Title: NDUFS2, NADH dehydrogenase [ubiquinone] iron-sulfur protein 2, mitochondrial in Homo sapiens (entries 1 to 260 of 1043)

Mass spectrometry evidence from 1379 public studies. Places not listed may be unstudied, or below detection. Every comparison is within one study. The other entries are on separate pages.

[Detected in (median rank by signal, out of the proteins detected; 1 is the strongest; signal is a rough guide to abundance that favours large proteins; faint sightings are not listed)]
* myocardium — #68 of 2800 (1 study)
* right ventricle myocardium — #120 of 2600 (1 study)
* interventricular septum — #180 of 5400 (1 study)
* Purkinje cells — #160 of 3400 (1 study)
* left ventricle myocardium — #140 of 2700 (3 studies, 100 to 350)
* heart left ventricle — #150 of 3100 (5 studies, 130 to 240)
* bile duct — #200 of 4600 (1 study)
* left ventricle — #240 of 5000 (5 studies, 120 to 350)
* right atrium — #250 of 5200 (2 studies, 240 to 250)
* left atrium — #270 of 5300 (1 study)
* Flp-In T-REx 293 cells — #340 of 8300 (1 study)
* premotor cortex — #230 of 3700 (1 study)
* D283 Med cells — #360 of 9600 (1 study)
* temporal cortex — #270 of 4800 (2 studies)
* kidney tubulointerstitium — #320 of 6800 (1 study)
* perirhinal cortex — #280 of 4900 (1 study)
* dentate gyrus — #280 of 4900 (1 study)
* soleus muscle — #280 of 4700 (2 studies, 200 to 360)
* occipital artery — #270 of 4200 (1 study)
* muscle-tendon tissue — #230 of 3000 (1 study)
* right atrial appendage — #270 of 3900 (1 study)
* entorhinal cortex — #300 of 4800 (1 study)
* prostate tumor orthograft (Homo sapiens with Mus musculus) — #240 of 3000 (1 study)
* CA1 region of hippocampus — #320 of 5300 (1 study)
* type 2 skeletal muscle fibers — #200 of 1900 (1 study)
* type 1 skeletal muscle fibers — #200 of 1900 (1 study)
* retinal pigment epithelium — #400 of 7100 (1 study)
* cerebral cortex — #350 of 5500 (5 studies, 190 to 680)
* H1299 cells — #420 of 7300 (3 studies, 310 to 930)
* heart — #240 of 2400 (6 studies, 180 to 410)
* cultured adipocytes — #390 of 6000 (1 study)
* skeletal muscle fibers — #240 of 2200 (7 studies, 150 to 560)
* sensorimotor cortex — #300 of 3200 (1 study)
* pheochromocytoma cells — #320 of 3600 (1 study)
* temporal artery — #350 of 4200 (1 study)
* NBL-S cells — #340 of 3900 (1 study)
* prefrontal cortex — #380 of 5000 (2 studies, 250 to 520)
* proximal tubular epithelial cells — #440 of 6400 (1 study)
* cultured breast cell line — #470 of 6900 (1 study)
* BT12 cells — #280 of 2400 (1 study)
* kidney cortex — #400 of 4600 (2 studies, 340 to 470)
* iPSC-derived cardiomyocytes — #470 of 6000 (7 studies, 370 to 1300)
* NUGC-4 cells — #290 of 2300 (1 study)
* monocyte-derived mature dendritic cells — #380 of 3900 (1 study)
* left atrial appendage — #290 of 2200 (1 study)
* patient-derived tumoroids — #520 of 6600 (1 study)
* LS180 cells — #690 of 11000 (1 study)
* middle temporal gyrus — #380 of 3200 (1 study)
* occipital cortex — #420 of 3800 (1 study)
* parietal cortex — #410 of 3700 (1 study)
* skeletal muscle — #320 of 2100 (17 studies, middle half 270 to 410)
* NCI-H929 cells — #640 of 8500 (1 study)
* OV231 cells — #610 of 7200 (1 study)
* NCI-H660 cells — #700 of 9500 (1 study)
* kidney — #400 of 3000 (9 studies, middle half 290 to 590)
* cerebellum — #460 of 3700 (5 studies, 160 to 900)
* Merkel cell carcinoma xenograft tumor (Homo sapiens with Mus musculus) — #780 of 11000 (1 study)
* pelvis bone marrow — #570 of 5500 (1 study)
* BT40 cells — #530 of 4600 (1 study)
* retina — #500 of 4100 (2 studies, 310 to 690)
* UPMD2 cells — #450 of 3200 (1 study)
* N/TERT-1 keratinocytes — #670 of 6900 (1 study)
* pericytes — #650 of 6500 (1 study)
* cultured cancer cells — #740 of 8300 (1 study)
* vertebra bone marrow — #600 of 5400 (1 study)
* CD4+CCR6+ T cells — #580 of 5000 (1 study)
* skull — #530 of 4200 (2 studies, 330 to 730)
* SW1710 cells — #420 of 2500 (1 study)
* hippocampal graft (Homo sapiens with Mus musculus) — #740 of 7600 (1 study)
* cardiac microtissue — #490 of 3300 (1 study)
* craniopharyngioma — #510 of 3600 (1 study)
* organotypic epidermis — #710 of 6700 (1 study)
* MEL202 R625G-DEG cells — #770 of 7900 (1 study)
* jejunal enterocytes — #680 of 6200 (1 study)
* Huh7 cells (Homo sapiens with Severe acute respiratory syndrome coronavirus 2) — #770 of 7600 (1 study)
* AML cells — #680 of 5800 (4 studies, 570 to 1200)
* brain — #610 of 4700 (5 studies, 360 to 1100)
* stem cell-derived cardiomyocyte aggregates — #560 of 4000 (1 study)
* NLF cells — #540 of 3600 (1 study)
* TT cells — #810 of 8100 (1 study)
* adipocytes — #550 of 3700 (2 studies, 330 to 780)
* iPSC-derived neurons — #750 of 6800 (6 studies, 400 to 3200)
* PSN1 cells — #860 of 8900 (1 study)
* KCNR cells — #860 of 8700 (1 study)
* cardiac organoids — #670 of 5200 (2 studies, 560 to 780)
* PeTa cells — #570 of 3700 (1 study)
* pelvis — #690 of 5400 (1 study)
* pancreatic cancer cells — #750 of 6300 (3 studies, 460 to 1600)
* brain parenchyma — #220 of 570 (1 study)
* jejunal mucosa — #760 of 6400 (1 study)
* acute myeloid leukemia cells — #620 of 4300 (1 study)
* skull bone marrow — #630 of 4300 (1 study)
* colon goblet cells — #780 of 6800 (1 study)
* frontal cortex — #570 of 3500 (6 studies, 170 to 940)
* myospheres — #480 of 2500 (1 study)
* TEX cells — #800 of 6800 (1 study)
* substantia nigra — #550 of 3200 (4 studies, 250 to 760)
* prostate cancer organoids — #820 of 7100 (1 study)
* internal thoracic artery endothelial cells — #530 of 3000 (1 study)
* brainstem — #620 of 4000 (1 study)
* temporal lobe — #600 of 3800 (1 study)
* neural stem cells — #900 of 8400 (2 studies, 860 to 940)
* OMM2.3 cells — #560 of 3300 (1 study)
* H4 cells — #710 of 5100 (1 study)
* hippocampus — #640 of 4100 (4 studies, 290 to 1100)
* MKN45 cells — #490 of 2400 (1 study)
* skin tumor — #800 of 6500 (1 study)
* appendix — #450 of 2000 (1 study)
* limbal epithelial stem cells — #640 of 4100 (1 study)
* peripheral blood AML blasts — #740 of 5500 (1 study)
* osteosarcoma cells — #840 of 7100 (1 study)
* induced hepatocytes — #770 of 5900 (1 study)
* HEK293T cells (Homo sapiens with Severe acute respiratory syndrome coronavirus 2) — #720 of 5200 (1 study)
* CuFi-5 cells — #610 of 3700 (1 study)
* lung adenocarcinoma cells — #850 of 7100 (2 studies, 660 to 1000)
* NB1 cells — #920 of 8300 (2 studies, 620 to 1200)
* head and neck squamous cell carcinoma tumor — #970 of 9200 (1 study)
* imBMEP-A cells — #600 of 3500 (1 study)
* tubulointerstitium — #360 of 1300 (1 study)
* MAST109 cells — #950 of 8700 (1 study)
* mobilized peripheral blood CD34+ cells — #940 of 8300 (1 study)
* induced neurons — #790 of 5900 (5 studies, 760 to 1200)
* pancreas — #700 of 4500 (5 studies, 660 to 1600)
* CD4+ T cells — #910 of 7700 (3 studies, 650 to 1500)
* enteroids — #830 of 6300 (1 study)
* urothelial tumoroids — #650 of 3800 (1 study)
* MEG-01 cells — #900 of 7300 (2 studies, 540 to 1300)
* PEO1 cells — #840 of 6300 (1 study)
* LUHMES cells — #730 of 4700 (2 studies, 370 to 1100)
* NCI-H23 cells — #780 of 5400 (2 studies, 680 to 890)
* HepAD38 cells — #700 of 4400 (1 study)
* meninges — #560 of 2800 (2 studies, 420 to 700)
* exocrine pancreas — #810 of 5800 (2 studies, 580 to 1000)
* VM-Cub-1 cells — #520 of 2400 (1 study)
* MNT-1 cells — #820 of 5800 (2 studies, 520 to 1100)
* iPSC-derived endothelial cells — #890 of 6700 (1 study)
* adrenal medulla — #530 of 2400 (1 study)
* 293T cells — #800 of 5400 (2 studies, 680 to 910)
* adrenal gland — #860 of 6300 (3 studies, 620 to 1200)
* giant cell tumor of bone cells — #920 of 7000 (1 study)
* 293T cells (Homo sapiens with Severe acute respiratory syndrome coronavirus 2) — #960 of 7600 (1 study)
* anterior lens capsule — #810 of 5500 (1 study)
* SK-MEL-28 cells — #920 of 7000 (2 studies, 880 to 960)
* glioblastoma stem cells — #600 of 2900 (2 studies, 380 to 820)
* KM12C cells — #920 of 6800 (1 study)
* liver sinusoidal endothelial cells — #930 of 6800 (1 study)
* DKFZ-BT40 cells — #840 of 5600 (1 study)
* cancer-associated fibroblasts — #920 of 6700 (2 studies, 830 to 1000)
* VCaP cells — #890 of 6300 (2 studies, 870 to 920)
* jejunal enteroids — #930 of 6700 (1 study)
* esophagus — #660 of 3400 (5 studies, 450 to 1600)
* medulloblastoma tumor — #1000 of 8300 (1 study)
* Mast97 cells — #1100 of 8700 (1 study)
* thoracic aorta — #950 of 6800 (1 study)
* memory T cells — #860 of 5500 (1 study)
* hepatic stellate cells — #940 of 6400 (1 study)
* QH cells — #700 of 3500 (1 study)
* pancreatic β-like cell spheroids — #570 of 2400 (1 study)
* AML blasts — #890 of 5800 (2 studies, 740 to 1000)
* WM239A cells — #990 of 7200 (1 study)
* chronic lymphocytic leukemia cells — #730 of 3800 (3 studies, 720 to 1000)
* Ewing sarcoma xenograft tumors (Homo sapiens with Mus musculus) — #880 of 5600 (1 study)
* medulloblastoma — #1000 of 7700 (2 studies, 1000 to 1100)
* leukemic stem/progenitor cells — #1000 of 7800 (1 study)
* HBLAK cells — #580 of 2400 (1 study)
* cerebellar cortex — #460 of 1500 (1 study)
* CD4+ CAR-T cells — #850 of 5100 (1 study)
* bone marrow mesenchymal stem cells — #890 of 5500 (2 studies, 780 to 1000)
* A2780 cells — #1000 of 7300 (3 studies, 920 to 1700)
* OVCAR-3 cells — #1000 of 7300 (3 studies, 970 to 1500)
* intestinal organoid monolayers (Homo sapiens with microbial community) — #960 of 6300 (1 study)
* gastric cancer cell lines — #1000 of 7500 (1 study)
* RH36 cells — #790 of 4300 (1 study)
* glioma stem cells — #1000 of 7000 (3 studies, 520 to 3200)
* DKFZ-BT66 cells — #920 of 5700 (1 study)
* HFF-1 cells (Homo sapiens with Human betaherpesvirus 5) — #860 of 5100 (1 study)
* HCCLM3 cells — #930 of 5800 (1 study)
* liver — #830 of 4700 (21 studies, middle half 670 to 1100)
* Ewing sarcoma cells — #1000 of 7300 (1 study)
* pericytes (Homo sapiens with Severe acute respiratory syndrome coronavirus 2) — #1000 of 6500 (1 study)
* cortical organoids — #870 of 4900 (4 studies, 680 to 1100)
* A673 cells — #960 of 5900 (2 studies, 780 to 1100)
* pericytes (Homo sapiens with Human immunodeficiency virus 1 with Severe acute respiratory syndrome coronavirus 2) — #1000 of 6500 (1 study)
* LM3 cells — #910 of 5300 (1 study)
* iPSC-derived microglia — #870 of 4800 (4 studies, 500 to 1100)
* NCI-H2030 cells — #940 of 5600 (2 studies, 860 to 1000)
* primary hepatocytes — #880 of 4900 (3 studies, 700 to 1000)
* 92-1 cells — #680 of 2900 (1 study)
* colon cancer cells — #990 of 6100 (1 study)
* THP-1 cells (Homo sapiens with Semliki Forest virus) — #890 of 4900 (1 study)
* trophectoderm-like cells — #1200 of 8600 (1 study)
* KYSE-270 cells — #1200 of 8300 (1 study)
* vertebra — #960 of 5700 (1 study)
* SW1463 cells — #1200 of 8600 (1 study)
* osteoblasts — #1100 of 7100 (1 study)
* transplanted colon organoids — #880 of 4700 (1 study)
* HEK293 Flp-In cells — #1200 of 8400 (1 study)
* BE(2)-C cells — #940 of 5400 (2 studies, 550 to 1300)
* Ramos cells — #860 of 4500 (5 studies, 600 to 2600)
* 1321N1 cells — #1300 of 11000 (1 study)
* A549 cells — #1000 of 6200 (29 studies, middle half 910 to 1300)
* A549 cells (Homo sapiens with Influenza B virus) — #940 of 5300 (1 study)
* GAMG cells — #1100 of 7000 (2 studies, 930 to 1200)
* HEK293 cells — #980 of 5700 (50 studies, middle half 830 to 1400)
* JJN-3 cells — #1200 of 8400 (1 study)
* KM12SM cells — #1100 of 6700 (1 study)
* low-grade serous ovarian carcinoma cell lines — #960 of 5500 (1 study)
* kidney tubules — #920 of 5000 (1 study)
* colon organoids — #960 of 5400 (2 studies, 710 to 1200)
* naive T cells — #960 of 5400 (1 study)
* UPMM2 cells — #710 of 3000 (1 study)
* SIG-M5 cells — #1000 of 5800 (1 study)
* monocytes (Homo sapiens with Zika virus) — #700 of 2800 (1 study)
* HL-60 cells — #960 of 5400 (5 studies, 700 to 1200)
* OECM-1 cells — #1100 of 6700 (1 study)
* H460 cells — #910 of 4800 (2 studies, 580 to 1200)
* U-87 MG cells — #940 of 5200 (4 studies, 890 to 1200)
* Calu-3 cells — #1100 of 7400 (2 studies, 940 to 1300)
* HEK293A cells — #870 of 4400 (1 study)
* prostate cancer cells — #1200 of 8400 (2 studies, 1200 to 1300)
* T-REx-293 cells — #1100 of 7100 (2 studies, 890 to 1300)
* SU-DIPGXIII cells — #680 of 2600 (1 study)
* astrocytes (Homo sapiens with Human immunodeficiency virus 1 with Severe acute respiratory syndrome coronavirus 2) — #990 of 5600 (1 study)
* rectal cancer — #840 of 4000 (1 study)
* HEL cells — #990 of 5500 (1 study)
* HepG2 cells — #1000 of 5800 (21 studies, middle half 600 to 1300)
* astrocytes (Homo sapiens with Severe acute respiratory syndrome coronavirus 2) — #1000 of 5600 (1 study)
* iPSC-derived neural cells — #1200 of 8300 (1 study)
* liver metastasis — #1100 of 7000 (1 study)
* iPSC-derived cardioids — #910 of 4600 (1 study)
* bone marrow plasma cells — #950 of 4900 (2 studies, 840 to 1100)
* valve interstitial cells — #1200 of 7600 (1 study)
* HPNE cells — #950 of 4900 (1 study)
* H4 neuroglioma cells — #800 of 3500 (1 study)
* differentiated neural progenitor cells — #1000 of 5900 (1 study)
* HFE145 cells — #660 of 2400 (1 study)
* LNCaP cells — #960 of 5000 (8 studies, middle half 620 to 1100)
* air-liquid interface bronchial epithelial cultures (Homo sapiens with Rhinovirus C) — #590 of 1900 (1 study)
* cholangiocytes — #1200 of 7500 (1 study)
* SK-N-BE(2) cells (Homo sapiens with Human alphaherpesvirus 3) — #1000 of 5600 (1 study)
* urothelial tumor cells — #830 of 3700 (1 study)
* SK-MEL-2 cells — #1100 of 6600 (1 study)
* placenta barrier model — #1100 of 7000 (1 study)
* RC-K8 cells — #1200 of 7800 (1 study)
* BLM cells — #1200 of 7700 (1 study)
* MFM223 and MDA-MB-231 cells — #1200 of 6900 (1 study)
* bladder cancer cell lines — #970 of 4900 (1 study)
* olfactory bulb — #770 of 3000 (2 studies, 490 to 1100)
* HMy2.C1R cells — #1200 of 7700 (1 study)
* T24 cells — #1100 of 5700 (3 studies, 650 to 2000)
* pancreatic islets — #960 of 4700 (3 studies, 650 to 2100)
* induced pluripotent stem cells — #1200 of 7300 (18 studies, middle half 960 to 1600)
* DU145 cells — #1100 of 6200 (2 studies, 880 to 1300)
* OCI-AML2 cells — #1000 of 5200 (2 studies, 790 to 1300)
* intestinal epithelial cell monolayers — #1000 of 5500 (1 study)
* colon mucosa — #870 of 3700 (4 studies, 580 to 970)
* intestine — #720 of 2600 (1 study)
* CD8+ CAR-T cells — #1100 of 6400 (1 study)
* JHOC-5 cells — #1200 of 6900 (2 studies)
* A375 cells — #1100 of 6000 (13 studies, middle half 950 to 1300)